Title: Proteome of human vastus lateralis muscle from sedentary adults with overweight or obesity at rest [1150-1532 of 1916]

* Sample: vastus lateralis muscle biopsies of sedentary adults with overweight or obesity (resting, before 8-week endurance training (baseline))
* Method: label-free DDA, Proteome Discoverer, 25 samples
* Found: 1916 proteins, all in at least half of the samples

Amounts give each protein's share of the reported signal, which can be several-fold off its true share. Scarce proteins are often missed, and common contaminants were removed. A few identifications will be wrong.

1150. COL5A3 – Collagen alpha-3(V) chain [10 ppm]
1151. EIF5 – Eukaryotic translation initiation factor 5 [10 ppm]
1152. IGHV3-30 – Immunoglobulin heavy variable 3-30 [10 ppm]
1153. XIRP2 – Xin actin-binding repeat-containing protein 2 [10 ppm]
1154. EIF3E – Eukaryotic translation initiation factor 3 subunit E [10 ppm]
1155. VPS35 – Vacuolar protein sorting-associated protein 35 [10 ppm]
1156. MYO1C – Unconventional myosin-Ic [10 ppm]
1157. TNS1 – Tensin-1 [10 ppm]
1158. S100A8 – Protein S100-A8 [10 ppm]
1159. SNX3 – Sorting nexin-3 [10 ppm]
1160. TPP2 – Tripeptidyl-peptidase 2 [10 ppm]
1161. EIF4E – Eukaryotic translation initiation factor 4E [10 ppm]
1162. ESYT1 – Extended synaptotagmin-1 [9.9 ppm]
1163. SH3GLB1 – Endophilin-B1 [9.8 ppm]
1164. STUB1 – E3 ubiquitin-protein ligase CHIP [9.7 ppm]
1165. PLIN2 – Perilipin-2 [9.6 ppm]
1166. SELENOW – Selenoprotein W [9.6 ppm]
1167. LYRM7 – Complex III assembly factor LYRM7 [9.5 ppm]
1168. FLOT1 – Flotillin-1 [9.5 ppm]
1169. XRCC5 – X-ray repair cross-complementing protein 5 [9.5 ppm]
1170. SET – Protein SET [9.4 ppm]
1171. PSMD10 – 26S proteasome non-ATPase regulatory subunit 10 [9.3 ppm]
1172. GLRX3 – Glutaredoxin-3 [9.3 ppm]
1173. CNBP – CCHC-type zinc finger nucleic acid binding protein [9.3 ppm]
1174. GSTM4 – Glutathione S-transferase Mu 4 [9.3 ppm]
1175. ACTR1A – Alpha-centractin [9.3 ppm]
1176. EIF2S2 – Eukaryotic translation initiation factor 2 subunit 2 [9.3 ppm]
1177. CIRBP – Cold-inducible RNA-binding protein [9.2 ppm]
1178. PEPD – Xaa-Pro dipeptidase [9.2 ppm]
1179. APCS – Serum amyloid P-component [9.2 ppm]
1180. ATAD3A – ATPase family AAA domain-containing protein 3A [9.1 ppm]
1181. CUL3 – Cullin-3 [9.1 ppm]
1182. RAB21 – Ras-related protein Rab-21 [9.1 ppm]
1183. DIABLO – Diablo IAP-binding mitochondrial protein [9.1 ppm]
1184. BCAP31 – B-cell receptor-associated protein 31 [9.1 ppm]
1185. GALM – Galactose mutarotase [9.1 ppm]
1186. PCBD1 – Pterin-4-alpha-carbinolamine dehydratase [9 ppm]
1187. EIF3A – Eukaryotic translation initiation factor 3 subunit A [9 ppm]
1188. COBL – Protein cordon-bleu [8.9 ppm]
1189. H3-3A – Histone H3.3 [8.9 ppm]
1190. FN3K – Fructosamine-3-kinase [8.9 ppm]
1191. PFDN6 – Prefoldin subunit 6 [8.9 ppm]
1192. ILK – Scaffold protein ILK [8.9 ppm]
1193. TIMM13 – Mitochondrial import inner membrane translocase subunit Tim13 [8.9 ppm]
1194. TECR – Very-long-chain enoyl-CoA reductase [8.9 ppm, seen in 24 of 25]
1195. RAB5B – Ras-related protein Rab-5B [8.8 ppm]
1196. LIMCH1 – LIM and calponin homology domains-containing protein 1 [8.8 ppm]
1197. HNRNPDL – Heterogeneous nuclear ribonucleoprotein D-like [8.8 ppm]
1198. TRRAP – Transformation/transcription domain-associated protein [8.7 ppm, seen in 24 of 25]
1199. DNAJA3 – DnaJ homolog subfamily A member 3, mitochondrial [8.7 ppm]
1200. RAB1B – Ras-related protein Rab-1B [8.7 ppm]
1201. TST – Thiosulfate sulfurtransferase [8.7 ppm]
1202. PPIB – Peptidyl-prolyl cis-trans isomerase B [8.7 ppm]
1203. MCCC1 – Methylcrotonoyl-CoA carboxylase subunit alpha, mitochondrial [8.7 ppm]
1204. SYNJ2BP – Synaptojanin-2-binding protein [8.7 ppm]
1205. SRI – Sorcin [8.6 ppm]
1206. DDOST – Dolichyl-diphosphooligosaccharide--protein glycosyltransferase 48 kDa subunit [8.6 ppm]
1207. HNRNPA3 – Heterogeneous nuclear ribonucleoprotein A3 [8.6 ppm]
1208. RPS25 – Small ribosomal subunit protein eS25 [8.6 ppm, seen in 22 of 25]
1209. PIN1 – Peptidyl-prolyl cis-trans isomerase NIMA-interacting 1 [8.5 ppm]
1210. RPS26 – Small ribosomal subunit protein eS26 [8.5 ppm, seen in 23 of 25]
1211. GHITM – Growth hormone-inducible transmembrane protein [8.5 ppm]
1212. APOC1 – Apolipoprotein C-I [8.4 ppm]
1213. KRAS – GTPase KRas [8.3 ppm]
1214. UBE2V2 – Ubiquitin-conjugating enzyme E2 variant 2 [8.3 ppm, seen in 24 of 25]
1215. SERPIND1 – Heparin cofactor 2 [8.2 ppm]
1216. SAA4 – Serum amyloid A-4 protein [8.2 ppm, seen in 24 of 25]
1217. TXNDC17 – Thioredoxin domain-containing protein 17 [8.2 ppm]
1218. ERP29 – Endoplasmic reticulum resident protein 29 [8.2 ppm]
1219. PPP1R12B – Protein phosphatase 1 regulatory subunit 12B [8.2 ppm]
1220. USP15 – Ubiquitin carboxyl-terminal hydrolase 15 [8.2 ppm]
1221. ARL8B – ADP-ribosylation factor-like protein 8B [8.1 ppm]
1222. RPL36 – Large ribosomal subunit protein eL36 [8 ppm]
1223. PCCB – Propionyl-CoA carboxylase beta chain, mitochondrial [8 ppm]
1224. TMED2 – Transmembrane emp24 domain-containing protein 2 [8 ppm]
1225. OCIAD1 – OCIA domain-containing protein 1 [8 ppm]
1226. KGD4 – Alpha-ketoglutarate dehydrogenase component 4 [8 ppm]
1227. PFDN5 – Prefoldin subunit 5 [8 ppm]
1228. CSDE1 – Cold shock domain-containing protein E1 [7.9 ppm]
1229. BCAM – Basal cell adhesion molecule [7.9 ppm]
1230. SEPTIN2 – Septin-2 [7.9 ppm]
1231. BTF3L4 – Transcription factor BTF3 homolog 4 [7.9 ppm, seen in 23 of 25]
1232. TMEM11 – Transmembrane protein 11, mitochondrial [7.8 ppm]
1233. HNRNPD – Heterogeneous nuclear ribonucleoprotein D0 [7.8 ppm]
1234. IGHG4 – Immunoglobulin heavy constant gamma 4 [7.8 ppm]
1235. DYNLL2 – Dynein light chain 2, cytoplasmic [7.8 ppm]
1236. LAMP2 – Lysosome-associated membrane glycoprotein 2 [7.8 ppm]
1237. APEX1 – DNA repair nuclease/redox regulator APEX1 [7.7 ppm]
1238. HLA-DRA – HLA class II histocompatibility antigen, DR alpha chain [7.7 ppm]
1239. ASS1 – Argininosuccinate synthase [7.7 ppm]
1240. SUOX – Sulfite oxidase, mitochondrial [7.7 ppm]
1241. PRDX4 – Peroxiredoxin-4 [7.7 ppm]
1242. FTL – Ferritin light chain [7.7 ppm, seen in 24 of 25]
1243. PDCL3 – Phosducin-like protein 3 [7.7 ppm]
1244. RTN3 – Reticulon-3 [7.6 ppm]
1245. RTN4IP1 – NAD(P)H oxidoreductase RTN4IP1, mitochondrial [7.6 ppm, seen in 24 of 25]
1246. SYNC – Syncoilin [7.6 ppm]
1247. FNTA – Protein farnesyltransferase/geranylgeranyltransferase type-1 subunit alpha [7.6 ppm]
1248. RPL24 – Large ribosomal subunit protein eL24 [7.6 ppm]
1249. RPL28 – Large ribosomal subunit protein eL28 [7.5 ppm, seen in 24 of 25]
1250. UBE2K – Ubiquitin-conjugating enzyme E2 K [7.5 ppm]
1251. PSMD8 – 26S proteasome non-ATPase regulatory subunit 8 [7.5 ppm]
1252. DDX17 – Probable ATP-dependent RNA helicase DDX17 [7.5 ppm, seen in 24 of 25]
1253. PSMF1 – Proteasome inhibitor PI31 subunit [7.5 ppm]
1254. LEMD2 – LEM domain-containing protein 2 [7.5 ppm]
1255. NES – Nestin [7.4 ppm]
1256. METAP2 – Methionine aminopeptidase 2 [7.4 ppm]
1257. TSFM – Elongation factor Ts, mitochondrial [7.3 ppm]
1258. PARVB – Beta-parvin [7.3 ppm]
1259. NAP1L1 – Nucleosome assembly protein 1-like 1 [7.3 ppm]
1260. ABHD10 – Palmitoyl-protein thioesterase ABHD10, mitochondrial [7.2 ppm]
1261. DCUN1D1 – DCN1-like protein 1 [7.2 ppm]
1262. ASPN – Asporin [7.2 ppm]
1263. LTF – Lactotransferrin [7.1 ppm, seen in 23 of 25]
1264. PAFAH1B3 – Platelet-activating factor acetylhydrolase IB subunit alpha1 [7.1 ppm]
1265. CUL2 – Cullin-2 [7.1 ppm]
1266. RPL26 – Large ribosomal subunit protein uL24 [7 ppm]
1267. SDHD – Succinate dehydrogenase [ubiquinone] cytochrome b small subunit, mitochondrial [7 ppm]
1268. EPDR1 – Mammalian ependymin-related protein 1 [6.9 ppm]
1269. RPL32 – Large ribosomal subunit protein eL32 [6.9 ppm]
1270. PDK2 – [Pyruvate dehydrogenase (acetyl-transferring)] kinase isozyme 2, mitochondrial [6.9 ppm]
1271. IGKV3-11 – Immunoglobulin kappa variable 3-11 [6.9 ppm]
1272. DNAJC11 – DnaJ homolog subfamily C member 11 [6.9 ppm]
1273. P0DOX7 – Immunoglobulin kappa light chain [6.8 ppm]
1274. EIF3F – Eukaryotic translation initiation factor 3 subunit F [6.8 ppm]
1275. RPS13 – Small ribosomal subunit protein uS15 [6.8 ppm]
1276. HNRNPL – Heterogeneous nuclear ribonucleoprotein L [6.7 ppm]
1277. RPL18A – Large ribosomal subunit protein eL20 [6.7 ppm]
1278. CPPED1 – Serine/threonine-protein phosphatase CPPED1 [6.7 ppm]
1279. ISOC1 – Isochorismatase domain-containing protein 1 [6.7 ppm]
1280. HNRNPH3 – Heterogeneous nuclear ribonucleoprotein H3 [6.7 ppm]
1281. PKIA – cAMP-dependent protein kinase inhibitor alpha [6.7 ppm]
1282. THBS4 – Thrombospondin-4 [6.7 ppm]
1283. ADD1 – Alpha-adducin [6.7 ppm]
1284. SLC16A1 – Monocarboxylate transporter 1 [6.6 ppm]
1285. TPPP3 – Tubulin polymerization-promoting protein family member 3 [6.6 ppm]
1286. HIKESHI – Protein Hikeshi [6.6 ppm]
1287. RPL31 – Large ribosomal subunit protein eL31 [6.6 ppm, seen in 24 of 25]
1288. SEC23A – Protein transport protein Sec23A [6.6 ppm]
1289. ACAD8 – Isobutyryl-CoA dehydrogenase, mitochondrial [6.5 ppm]
1290. EIF3CL – Eukaryotic translation initiation factor 3 subunit C-like protein [6.5 ppm]
1291. H1-10 – Histone H1.10 [6.5 ppm, seen in 24 of 25]
1292. RPS28 – Small ribosomal subunit protein eS28 [6.5 ppm]
1293. MCEE – Methylmalonyl-CoA epimerase, mitochondrial [6.5 ppm]
1294. MBNL2 – Muscleblind-like protein 2 [6.4 ppm]
1295. HP1BP3 – Heterochromatin protein 1-binding protein 3 [6.4 ppm]
1296. STOM – Stomatin [6.4 ppm]
1297. PSMD9 – 26S proteasome non-ATPase regulatory subunit 9 [6.4 ppm]
1298. NEK7 – Serine/threonine-protein kinase Nek7 [6.3 ppm]
1299. JCHAIN – Immunoglobulin J chain [6.3 ppm]
1300. HMGCL – Hydroxymethylglutaryl-CoA lyase, mitochondrial [6.3 ppm, seen in 24 of 25]
1301. NLN – Neurolysin, mitochondrial [6.3 ppm, seen in 22 of 25]
1302. HSD17B12 – Very-long-chain 3-oxoacyl-CoA reductase [6.3 ppm]
1303. CUL1 – Cullin-1 [6.2 ppm]
1304. SCRN3 – Secernin-3 [6.2 ppm]
1305. SNCG – Gamma-synuclein [6.2 ppm]
1306. ISYNA1 – Inositol-3-phosphate synthase 1 [6.2 ppm]
1307. THBS1 – Thrombospondin-1 [6.2 ppm]
1308. IAH1 – Isoamyl acetate-hydrolyzing esterase 1 homolog [6.2 ppm]
1309. RCN2 – Reticulocalbin-2 [6.2 ppm]
1310. DMAC2L – ATP synthase subunit s, mitochondrial [6.2 ppm]
1311. EIF2S3 – Eukaryotic translation initiation factor 2 subunit 3 [6.2 ppm]
1312. TPPP – Tubulin polymerization-promoting protein [6.2 ppm, seen in 24 of 25]
1313. UBE2D1 – Ubiquitin-conjugating enzyme E2 D1 [6.1 ppm, seen in 24 of 25]
1314. HOMER1 – Homer protein homolog 1 [6.1 ppm]
1315. MYH16 – Putative uncharacterized protein MYH16 [6.1 ppm, seen in 24 of 25]
1316. SMS – Spermine synthase [6 ppm, seen in 24 of 25]
1317. ACAA1 – 3-ketoacyl-CoA thiolase, peroxisomal [6 ppm]
1318. ATAD1 – Outer mitochondrial transmembrane helix translocase [6 ppm]
1319. DHX9 – ATP-dependent RNA helicase A [6 ppm]
1320. NME1 – Nucleoside diphosphate kinase A [6 ppm, seen in 24 of 25]
1321. HPRT1 – Hypoxanthine-guanine phosphoribosyltransferase [6 ppm]
1322. GMPR – GMP reductase 1 [6 ppm, seen in 24 of 25]
1323. CLYBL – Citramalyl-CoA lyase, mitochondrial [5.9 ppm]
1324. FAHD2A – Oxaloacetate tautomerase FAHD2A, mitochondrial [5.9 ppm, seen in 24 of 25]
1325. CES2 – Cocaine esterase [5.9 ppm, seen in 24 of 25]
1326. EFHD2 – EF-hand domain-containing protein D2 [5.9 ppm]
1327. H1-2 – Histone H1.2 [5.9 ppm, seen in 24 of 25]
1328. CLIC4 – Chloride intracellular channel protein 4 [5.9 ppm, seen in 23 of 25]
1329. EDF1 – Endothelial differentiation-related factor 1 [5.9 ppm, seen in 24 of 25]
1330. MIX23 – Protein MIX23 [5.8 ppm]
1331. PPM1A – Protein phosphatase 1A [5.8 ppm]
1332. ATP6V1A – V-type proton ATPase catalytic subunit A [5.8 ppm]
1333. RMDN1 – Regulator of microtubule dynamics protein 1 [5.8 ppm]
1334. ENDOG – Endonuclease G, mitochondrial [5.8 ppm, seen in 23 of 25]
1335. ARPP19 – cAMP-regulated phosphoprotein 19 [5.8 ppm]
1336. RPS6 – Small ribosomal subunit protein eS6 [5.7 ppm, seen in 24 of 25]
1337. EIF3B – Eukaryotic translation initiation factor 3 subunit B [5.7 ppm, seen in 24 of 25]
1338. BOLA2 – BolA-like protein 2 [5.6 ppm]
1339. GSPT1 – Eukaryotic peptide chain release factor GTP-binding subunit ERF3A [5.6 ppm]
1340. DYNC1I2 – Cytoplasmic dynein 1 intermediate chain 2 [5.6 ppm]
1341. BGN – Biglycan [5.6 ppm]
1342. NARS1 – Asparagine--tRNA ligase, cytoplasmic [5.6 ppm]
1343. MSI2 – RNA-binding protein Musashi homolog 2 [5.6 ppm, seen in 23 of 25]
1344. ACTB – Actin, cytoplasmic 1 [5.5 ppm]
1345. ACTG1 – Actin, cytoplasmic 2 [5.5 ppm]
1346. FERMT2 – Fermitin family homolog 2 [5.5 ppm]
1347. SORBS1 – Sorbin and SH3 domain-containing protein 1 [5.5 ppm]
1348. TBCB – Tubulin-folding cofactor B [5.4 ppm]
1349. COMP – Cartilage oligomeric matrix protein [5.4 ppm, seen in 22 of 25]
1350. ANP32A – Acidic leucine-rich nuclear phosphoprotein 32 family member A [5.4 ppm]
1351. RPIA – Ribose-5-phosphate isomerase [5.4 ppm]
1352. RPL8 – Large ribosomal subunit protein uL2 [5.4 ppm, seen in 23 of 25]
1353. AKR1C3 – Aldo-keto reductase family 1 member C3 [5.4 ppm, seen in 23 of 25]
1354. C1S – Complement C1s subcomponent [5.3 ppm, seen in 24 of 25]
1355. RPL19 – Large ribosomal subunit protein eL19 [5.3 ppm, seen in 23 of 25]
1356. HNRNPH2 – Heterogeneous nuclear ribonucleoprotein H2 [5.3 ppm]
1357. AIMP2 – Aminoacyl tRNA synthase complex-interacting multifunctional protein 2 [5.3 ppm]
1358. HNRNPH1 – Heterogeneous nuclear ribonucleoprotein H [5.3 ppm, seen in 24 of 25]
1359. HBM – Hemoglobin subunit mu [5.3 ppm]
1360. DNM2 – Dynamin-2 [5.2 ppm]
1361. SLC37A4 – Glucose-6-phosphate exchanger SLC37A4 [5.2 ppm, seen in 23 of 25]
1362. ATOX1 – Copper transport protein ATOX1 [5.2 ppm]
1363. BTF3 – Transcription factor BTF3 [5.2 ppm]
1364. TSG101 – Tumor susceptibility gene 101 protein [5.1 ppm, seen in 22 of 25]
1365. COL18A1 – Collagen alpha-1(XVIII) chain [5.1 ppm, seen in 24 of 25]
1366. HDDC2 – 5'-deoxynucleotidase HDDC2 [5.1 ppm]
1367. FSD2 – Fibronectin type III and SPRY domain-containing protein 2 [5.1 ppm]
1368. MATR3 – Matrin-3 [5.1 ppm]
1369. NIT1 – Deaminated glutathione amidase [5.1 ppm]
1370. BCKDHB – 2-oxoisovalerate dehydrogenase subunit beta, mitochondrial [5 ppm]
1371. PF4 – Platelet factor 4 [5 ppm, seen in 21 of 25]
1372. THAP4 – Peroxynitrite isomerase THAP4 [5 ppm]
1373. CLIC1 – Chloride intracellular channel protein 1 [5 ppm]
1374. DCAF6 – DDB1- and CUL4-associated factor 6 [5 ppm]
1375. LETM1 – Mitochondrial proton/calcium exchanger protein [5 ppm]
1376. RSU1 – Ras suppressor protein 1 [5 ppm]
1377. CYB5A – Cytochrome b5 [5 ppm]
1378. CDV3 – Protein CDV3 homolog [4.9 ppm, seen in 24 of 25]
1379. SLC16A3 – Monocarboxylate transporter 4 [4.9 ppm, seen in 24 of 25]
1380. PPP2CA – Serine/threonine-protein phosphatase 2A catalytic subunit alpha isoform [4.9 ppm, seen in 20 of 25]
1381. TPR – Nucleoprotein TPR [4.9 ppm, seen in 24 of 25]
1382. EIF3M – Eukaryotic translation initiation factor 3 subunit M [4.8 ppm, seen in 23 of 25]
1383. SMIM20 – Small integral membrane protein 20 [4.8 ppm]
1384. PMPCB – Mitochondrial-processing peptidase subunit beta [4.8 ppm]
1385. EEF1A1 – Elongation factor 1-alpha 1 [4.8 ppm]
1386. CRYM – Ketimine reductase mu-crystallin [4.8 ppm, seen in 19 of 25]
1387. AARS1 – Alanine--tRNA ligase, cytoplasmic [4.8 ppm]
1388. PPTC7 – Protein phosphatase PTC7 homolog [4.8 ppm]
1389. DDX6 – Probable ATP-dependent RNA helicase DDX6 [4.8 ppm]
1390. ACOT2 – Acyl-coenzyme A thioesterase 2, mitochondrial [4.8 ppm, seen in 23 of 25]
1391. HACD1 – Very-long-chain (3R)-3-hydroxyacyl-CoA dehydratase 1 [4.8 ppm]
1392. GARS1 – Glycine--tRNA ligase [4.8 ppm]
1393. SSPN – Sarcospan [4.7 ppm]
1394. PRKDC – DNA-dependent protein kinase catalytic subunit [4.7 ppm]
1395. MPC1 – Mitochondrial pyruvate carrier 1 [4.7 ppm, seen in 24 of 25]
1396. ASAH1 – Acid ceramidase [4.7 ppm, seen in 22 of 25]
1397. ITGA7 – Integrin alpha-7 [4.7 ppm]
1398. NUDT2 – Bis(5'-nucleosyl)-tetraphosphatase [asymmetrical] [4.7 ppm]
1399. CARS2 – Probable cysteine--tRNA ligase, mitochondrial [4.7 ppm]
1400. PITHD1 – PITH domain-containing protein 1 [4.6 ppm, seen in 22 of 25]
1401. FXN – Frataxin, mitochondrial [4.6 ppm, seen in 24 of 25]
1402. YARS1 – Tyrosine--tRNA ligase, cytoplasmic [4.6 ppm]
1403. AFM – Afamin [4.6 ppm]
1404. ARF5 – ADP-ribosylation factor 5 [4.5 ppm]
1405. GABARAPL2 – Gamma-aminobutyric acid receptor-associated protein-like 2 [4.5 ppm]
1406. MFAP4 – Microfibril-associated glycoprotein 4 [4.5 ppm, seen in 23 of 25]
1407. HSP90AB4P – Putative heat shock protein HSP 90-beta 4 [4.5 ppm, seen in 23 of 25]
1408. NXN – Nucleoredoxin [4.5 ppm]
1409. H1-5 – Histone H1.5 [4.5 ppm, seen in 23 of 25]
1410. EMD – Emerin [4.5 ppm, seen in 23 of 25]
1411. PALLD – Palladin [4.5 ppm]
1412. HMBS – Porphobilinogen deaminase [4.5 ppm]
1413. ADIRF – Adipogenesis regulatory factor [4.5 ppm]
1414. S100A11 – Protein S100-A11 [4.5 ppm]
1415. GAPDHS – Glyceraldehyde-3-phosphate dehydrogenase, testis-specific [4.5 ppm, seen in 22 of 25]
1416. HBZ – Hemoglobin subunit zeta [4.5 ppm]
1417. RPS15 – Small ribosomal subunit protein uS19 [4.5 ppm]
1418. PGPEP1 – Pyroglutamyl-peptidase 1 [4.5 ppm]
1419. CROCC – Rootletin [4.4 ppm, seen in 24 of 25]
1420. TOLLIP – Toll-interacting protein [4.4 ppm]
1421. SGTA – Small glutamine-rich tetratricopeptide repeat-containing protein alpha [4.4 ppm, seen in 24 of 25]
1422. IST1 – IST1 homolog [4.4 ppm]
1423. G3BP2 – Ras GTPase-activating protein-binding protein 2 [4.4 ppm]
1424. VTA1 – Vacuolar protein sorting-associated protein VTA1 homolog [4.4 ppm, seen in 23 of 25]
1425. PDXK – Pyridoxal kinase [4.4 ppm]
1426. GFM1 – Elongation factor G, mitochondrial [4.4 ppm, seen in 24 of 25]
1427. PRKRA – Interferon-inducible double-stranded RNA-dependent protein kinase activator A [4.3 ppm]
1428. SNRPD3 – Small nuclear ribonucleoprotein Sm D3 [4.3 ppm]
1429. VPS25 – Vacuolar protein-sorting-associated protein 25 [4.3 ppm]
1430. RPS23 – Small ribosomal subunit protein uS12 [4.3 ppm, seen in 23 of 25]
1431. UGGT1 – UDP-glucose:glycoprotein glucosyltransferase 1 [4.3 ppm, seen in 23 of 25]
1432. NTPCR – Cancer-related nucleoside-triphosphatase [4.3 ppm]
1433. CD5L – CD5 antigen-like [4.3 ppm, seen in 21 of 25]
1434. PSMD12 – 26S proteasome non-ATPase regulatory subunit 12 [4.3 ppm]
1435. LIMS1 – LIM and senescent cell antigen-like-containing domain protein 1 [4.3 ppm]
1436. ARMT1 – Damage-control phosphatase ARMT1 [4.2 ppm]
1437. CAP1 – Adenylyl cyclase-associated protein 1 [4.2 ppm]
1438. FBN2 – Fibrillin-2 [4.2 ppm]
1439. CPNE3 – Copine-3 [4.2 ppm]
1440. LYPLA2 – Acyl-protein thioesterase 2 [4.2 ppm]
1441. FUS – RNA-binding protein FUS [4.2 ppm]
1442. RBBP7 – Histone-binding protein RBBP7 [4.2 ppm]
1443. GNAS – Guanine nucleotide-binding protein G(s) subunit alpha isoforms XLas [4.2 ppm]
1444. NT5C – 5'(3')-deoxyribonucleotidase, cytosolic type [4.2 ppm]
1445. EML1 – Echinoderm microtubule-associated protein-like 1 [4.2 ppm, seen in 24 of 25]
1446. ARHGEF6 – Rho guanine nucleotide exchange factor 6 [4.1 ppm, seen in 23 of 25]
1447. VPS4A – Vacuolar protein sorting-associated protein 4A [4.1 ppm]
1448. AHCYL1 – S-adenosylhomocysteine hydrolase-like protein 1 [4.1 ppm, seen in 24 of 25]
1449. CRIP2 – Cysteine-rich protein 2 [4.1 ppm, seen in 24 of 25]
1450. PPP2R5A – Serine/threonine-protein phosphatase 2A 56 kDa regulatory subunit alpha isoform [4.1 ppm, seen in 23 of 25]
1451. SLC25A24 – Mitochondrial adenyl nucleotide antiporter SLC25A24 [4.1 ppm, seen in 23 of 25]
1452. EIF4A1 – Eukaryotic initiation factor 4A-I [4.1 ppm]
1453. PTGR1 – Prostaglandin reductase 1 [4.1 ppm]
1454. MFN2 – Mitofusin-2 [4.1 ppm, seen in 24 of 25]
1455. LZIC – Protein LZIC [4.1 ppm]
1456. MAVS – Mitochondrial antiviral-signaling protein [4.1 ppm]
1457. PLS3 – Plastin-3 [4.1 ppm]
1458. RAB14 – Ras-related protein Rab-14 [4.1 ppm]
1459. CFI – Complement factor I [4.1 ppm, seen in 23 of 25]
1460. OPTN – Optineurin [4.1 ppm]
1461. CAPRIN1 – Caprin-1 [4 ppm, seen in 22 of 25]
1462. TOMM22 – Mitochondrial import receptor subunit TOM22 homolog [4 ppm]
1463. RPL18 – Large ribosomal subunit protein eL18 [4 ppm, seen in 24 of 25]
1464. JPH3 – Junctophilin-3 [4 ppm]
1465. H1-4 – Histone H1.4 [4 ppm, seen in 23 of 25]
1466. PURA – Transcriptional activator protein Pur-alpha [4 ppm]
1467. NUDC – Nuclear migration protein nudC [4 ppm]
1468. G3BP1 – Ras GTPase-activating protein-binding protein 1 [4 ppm]
1469. ABCE1 – ATP-binding cassette sub-family E member 1 [4 ppm]
1470. ACSS2 – Acetyl-coenzyme A synthetase, cytoplasmic [4 ppm, seen in 23 of 25]
1471. SDR39U1 – Epimerase family protein SDR39U1 [3.9 ppm, seen in 23 of 25]
1472. UFD1 – Ubiquitin recognition factor in ER-associated degradation protein 1 [3.9 ppm]
1473. SETD7 – Histone-lysine N-methyltransferase SETD7 [3.9 ppm]
1474. RCSD1 – CapZ-interacting protein [3.9 ppm]
1475. PTMS – Parathymosin [3.9 ppm]
1476. IGHV3-7 – Immunoglobulin heavy variable 3-7 [3.9 ppm]
1477. RPS24 – Small ribosomal subunit protein eS24 [3.9 ppm, seen in 23 of 25]
1478. PELO – Protein pelota homolog [3.9 ppm]
1479. ARPC2 – Actin-related protein 2/3 complex subunit 2 [3.9 ppm]
1480. LRRC2 – Leucine-rich repeat-containing protein 2 [3.9 ppm]
1481. C4A – Complement C4-A [3.9 ppm]
1482. VARS1 – Valine--tRNA ligase [3.8 ppm]
1483. RPL29 – Large ribosomal subunit protein eL29 [3.8 ppm, seen in 24 of 25]
1484. OMA1 – Metalloendopeptidase OMA1, mitochondrial [3.8 ppm, seen in 23 of 25]
1485. HIGD2A – HIG1 domain family member 2A, mitochondrial [3.8 ppm, seen in 23 of 25]
1486. ALYREF – THO complex subunit 4 [3.8 ppm]
1487. NAA50 – N-alpha-acetyltransferase 50 [3.8 ppm, seen in 23 of 25]
1488. NNMT – Nicotinamide N-methyltransferase [3.8 ppm, seen in 24 of 25]
1489. SYNE2 – Nesprin-2 [3.7 ppm]
1490. RRAD – GTP-binding protein RAD [3.7 ppm, seen in 24 of 25]
1491. RPL36AL – Ribosomal protein eL42-like [3.7 ppm]
1492. NDUFAF4 – NADH dehydrogenase [ubiquinone] 1 alpha subcomplex assembly factor 4 [3.7 ppm, seen in 24 of 25]
1493. PTGES3L – Putative protein PTGES3L [3.7 ppm, seen in 24 of 25]
1494. PMP2 – Myelin P2 protein [3.7 ppm, seen in 24 of 25]
1495. C8A – Complement component C8 alpha chain [3.6 ppm, seen in 24 of 25]
1496. SH3BGRL – Adapter SH3BGRL [3.6 ppm]
1497. SOD3 – Extracellular superoxide dismutase [Cu-Zn] [3.6 ppm]
1498. ACLY – ATP-citrate synthase [3.6 ppm]
1499. APOM – Apolipoprotein M [3.6 ppm]
1500. CILP – Cartilage intermediate layer protein 1 [3.6 ppm, seen in 23 of 25]
1501. U2AF2 – Splicing factor U2AF 65 kDa subunit [3.6 ppm, seen in 23 of 25]
1502. DCTN3 – Dynactin subunit 3 [3.6 ppm]
1503. PPME1 – Protein phosphatase methylesterase 1 [3.6 ppm]
1504. ACTA2 – Actin, aortic smooth muscle [3.5 ppm, seen in 22 of 25]
1505. IDE – Insulin-degrading enzyme [3.5 ppm]
1506. C4B – Complement C4-B [3.5 ppm, seen in 22 of 25]
1507. PLAA – Phospholipase A-2-activating protein [3.5 ppm, seen in 24 of 25]
1508. PYURF – Protein preY, mitochondrial [3.5 ppm, seen in 23 of 25]
1509. LMO7 – LIM domain only protein 7 [3.5 ppm]
1510. IDI1 – Isopentenyl-diphosphate Delta-isomerase 1 [3.4 ppm]
1511. MSRB3 – Methionine-R-sulfoxide reductase B3 [3.4 ppm, seen in 23 of 25]
1512. PFDN4 – Prefoldin subunit 4 [3.4 ppm]
1513. TMEM43 – Transmembrane protein 43 [3.4 ppm, seen in 24 of 25]
1514. TKT – Transketolase [3.4 ppm]
1515. ERI3 – ERI1 exoribonuclease 3 [3.4 ppm]
1516. ITGB1BP2 – Integrin beta-1-binding protein 2 [3.4 ppm]
1517. IGHV4-34 – Immunoglobulin heavy variable 4-34 [3.4 ppm, seen in 21 of 25]
1518. ARHGDIB – Rho GDP-dissociation inhibitor 2 [3.4 ppm]
1519. GSTT2B – Glutathione S-transferase theta-2B [3.4 ppm, seen in 24 of 25]
1520. SFPQ – Splicing factor, proline- and glutamine-rich [3.4 ppm, seen in 24 of 25]
1521. MGLL – Monoglyceride lipase [3.4 ppm]
1522. ECHDC3 – Enoyl-CoA hydratase domain-containing protein 3, mitochondrial [3.4 ppm, seen in 23 of 25]
1523. BCS1L – Mitochondrial chaperone BCS1 [3.4 ppm]
1524. CLEC3B – Tetranectin [3.3 ppm, seen in 23 of 25]
1525. CMA1 – Chymase [3.3 ppm, seen in 23 of 25]
1526. DUSP29 – Dual specificity phosphatase 29 [3.3 ppm, seen in 24 of 25]
1527. PTPN11 – Tyrosine-protein phosphatase non-receptor type 11 [3.3 ppm]
1528. CARM1 – Histone-arginine methyltransferase CARM1 [3.3 ppm]
1529. BAG2 – BAG family molecular chaperone regulator 2 [3.3 ppm]
1530. SRP9 – Signal recognition particle 9 kDa protein [3.2 ppm, seen in 24 of 25]
1531. PTRHD1 – Putative peptidyl-tRNA hydrolase PTRHD1 [3.2 ppm, seen in 24 of 25]
1532. PPP2CB – Serine/threonine-protein phosphatase 2A catalytic subunit beta isoform [3.2 ppm, seen in 22 of 25]